TG 48:5

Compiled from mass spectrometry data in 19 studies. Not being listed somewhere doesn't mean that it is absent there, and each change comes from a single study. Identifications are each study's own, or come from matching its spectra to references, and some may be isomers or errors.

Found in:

  blood plasma (Homo sapiens); 7 studies
  lung airways (Mus musculus); 2 studies
  liver (Mus musculus); 2 studies
  K562 cells (Homo sapiens); 1 study
  subcutaneous adipose tissue (Homo sapiens); 1 study
  visceral adipose tissue (Homo sapiens); 1 study
  hepatocytes (Homo sapiens); 1 study
  thyroid (Homo sapiens); 1 study
  blood serum (Homo sapiens); 1 study
  Hep3B cells (Homo sapiens); 1 study
  ear skin (Mus musculus); 1 study
  blood serum (Mus musculus); 1 study
  fruit (Solanum lycopersicum); 1 study

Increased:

  GLA-rich borage oil meal vs control fat meal, both at 2 h [blood plasma of healthy adults in a meal-challenge crossover study]: 4.1x (n=20)
  GLA-rich borage oil meal vs control fat meal, both at 4 h [blood plasma of healthy adults in a meal-challenge crossover study]: 4.7x (n=20)
  2 h after GLA-rich meal vs fasting baseline [blood plasma of healthy adults in a meal-challenge crossover study]: 69x (n=22)
  2 h after control fat meal vs fasting baseline [blood plasma of healthy adults in a meal-challenge crossover study]: 12x (n=20)
  2 h vs 0 h after a control-fat meal [blood plasma of healthy adult volunteers]: 8.8x (n=20)
  4 h vs 0 h after a control-fat meal [blood plasma of healthy adult volunteers]: 6.7x (n=20)
  2 h vs 0 h after a gamma-linolenic acid (borage oil) meal [blood plasma of healthy adult volunteers]: 50x (n=22)
  4 h vs 0 h after a gamma-linolenic acid (borage oil) meal [blood plasma of healthy adult volunteers]: 37x (n=22); this study has 2 more such comparisons
  2 h after control fat meal vs before the meal [blood plasma of healthy adults]: 8.5x (n=20)
  4 h after control fat meal vs before the meal [blood plasma of healthy adults]: 6.9x (n=20)
  2 h after GLA-rich borage oil meal vs before the meal [blood plasma of healthy adults]: 48x (n=22)
  4 h after GLA-rich borage oil meal vs before the meal [blood plasma of healthy adults]: 36x (n=22); this study has 2 more such comparisons
  2 h vs 0 h after control fat meal [blood plasma of healthy adults]: 7.3x (n=20)
  4 h vs 0 h after control fat meal [blood plasma of healthy adults]: 5.4x (n=20)
  2 h vs 0 h after gamma-linolenic acid fat meal [blood plasma of healthy adults]: 45x (n=22)
  4 h vs 0 h after gamma-linolenic acid fat meal [blood plasma of healthy adults]: 30x (n=22); this study has 2 more such comparisons
  2 h vs 0 h after a control fat meal [blood plasma of healthy adults]: 8.1x (n=20)
  4 h vs 0 h after a control fat meal [blood plasma of healthy adults]: 5.7x (n=20)
  2 h vs 0 h after a gamma-linolenic acid-rich fat meal [blood plasma of healthy adults]: 44x (n=22)
  4 h vs 0 h after a gamma-linolenic acid-rich fat meal [blood plasma of healthy adults]: 36x (n=22); this study has 2 more such comparisons
  GLA fat meal (4 h) vs control fat meal (4 h) [blood plasma of healthy adult volunteers]: 5.1x (n=20)
  2 h after GLA fat meal vs baseline [blood plasma of healthy adult volunteers]: 370x (n=22)
  4 h after GLA fat meal vs baseline [blood plasma of healthy adult volunteers]: 270x (n=22)
  2 h after control fat meal vs baseline [blood plasma of healthy adult volunteers]: 67x (n=20)
  4 h after control fat meal vs baseline [blood plasma of healthy adult volunteers]: 52x (n=20)
  2 h vs 0 h after control fat meal [blood plasma of healthy adult humans]: 28x (n=20)
  4 h vs 0 h after control fat meal [blood plasma of healthy adult humans]: 22x (n=20)
  2 h vs 0 h after gamma-linolenic acid fat meal [blood plasma of healthy adult humans]: 140x (n=22)
  4 h vs 0 h after gamma-linolenic acid fat meal [blood plasma of healthy adult humans]: 100x (n=22); this study has 2 more such comparisons
  GLA-rich borage oil meal vs control fat meal, 4 h after the meal [blood plasma of healthy adults]: 6x (n=20)
  2 h after control fat meal vs before the meal [blood plasma of healthy adults]: 53x (n=20)
  4 h after control fat meal vs before the meal [blood plasma of healthy adults]: 40x (n=20)
  2 h after GLA-rich borage oil meal vs before the meal [blood plasma of healthy adults]: 300x (n=22)
  4 h after GLA-rich borage oil meal vs before the meal [blood plasma of healthy adults]: 210x (n=22)
  gamma-linolenic acid (borage oil) meal vs control fat meal, both at 2 h [blood plasma of healthy adults]: 6.1x (n=20)
  gamma-linolenic acid (borage oil) meal vs control fat meal, both at 4 h [blood plasma of healthy adults]: 7.2x (n=20)
  4 h after gamma-linolenic acid (borage oil) meal vs before the meal [blood plasma of healthy adults]: 42x (n=22)
  enteral nutrition diet vs omnivore diet, day 5 [blood plasma of healthy adult volunteers]: 4.6x (n=9)
  ozone vs filtered air, saline-sensitized [microdissected lung airways of adult male BALB/c mice]: 1.6x (n=8)
  obese vs lean, subcutaneous depot [subcutaneous white adipose tissue pools from humans]: 2.1x (n=3)
  obese vs lean, visceral depot [visceral white adipose tissue pools from humans]: 2.3x (n=3)

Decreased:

  Spade vs wild type at 10 weeks [ear skin of mice at 10 weeks of age]: 4.9x (n=3)
  house dust mite sensitization vs saline, filtered air [microdissected lung airways of adult male BALB/c mice]: 2.5x (n=8)